## Cystatin-C (CST3) in Bos taurus

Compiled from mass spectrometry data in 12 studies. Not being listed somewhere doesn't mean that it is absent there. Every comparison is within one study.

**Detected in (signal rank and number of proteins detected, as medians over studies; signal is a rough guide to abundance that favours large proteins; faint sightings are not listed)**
• cottage cheese (microbial community with Bos taurus); rank 80 of 700 (1 study)
• kefir (microbial community with Bos taurus); rank 92 of 390 (1 study)
• sour cream (microbial community with Bos taurus); rank 94 of 400 (1 study)
• yogurt (microbial community with Bos taurus); rank 130 of 580 (1 study)
• milk (Bos mutus with Bos taurus); rank 110 of 410 (1 study)
• milk; rank 120 of 410 (2 studies, 87 to 140)
• blood serum; rank 130 of 400 (1 study)
• Brie cheese (microbial community with Bos taurus); rank 270 of 1400 (1 study)
• milk somatic cells; rank 410 of 1500 (1 study)
• vitreous humor; rank 490 of 1200 (1 study)
• submandibular gland; rank 850 of 3100 (1 study)
• anterior pituitary; rank 1000 of 3800 (1 study)
• soft palate epithelial cells (Bos taurus with Foot-and-mouth disease virus); rank 1200 of 2400 (1 study)
• kidney; rank 2300 of 5200 (1 study)

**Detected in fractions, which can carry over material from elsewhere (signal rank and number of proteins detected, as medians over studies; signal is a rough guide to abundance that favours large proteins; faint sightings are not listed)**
• vitreous humor, extracellular vesicles; rank 35 of 970 (1 study)
• infant formula, extracellular vesicles; rank 95 of 480 (1 study)
• milk, extracellular vesicles; rank 97 of 490 (1 study)

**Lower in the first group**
• heat inactivation after EV depletion vs no heat inactivation — small extracellular vesicles isolated by ultracentrifugation from foetal bovine serum — 2.8-fold (n=3)
• heat inactivation after EV depletion vs heat inactivation before EV depletion — small extracellular vesicles isolated by ultracentrifugation from foetal bovine serum — 3.1-fold (n=3)